## Peptidylprolyl isomerase (aip) in Danio rerio

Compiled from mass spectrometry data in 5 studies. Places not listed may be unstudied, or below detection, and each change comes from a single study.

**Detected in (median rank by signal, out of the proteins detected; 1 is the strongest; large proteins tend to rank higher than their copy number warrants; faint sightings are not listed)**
- PAC2 cells [rank 1500 of 6400 (1 study)]
- atrium [rank 1400 of 5300 (1 study)]
- ventricle [rank 1400 of 5000 (1 study)]
- liver [rank 2300 of 5200 (1 study)]
- larval trunk [rank 2600 of 5700 (1 study)]
- larva [rank 3800 of 6000 (1 study)]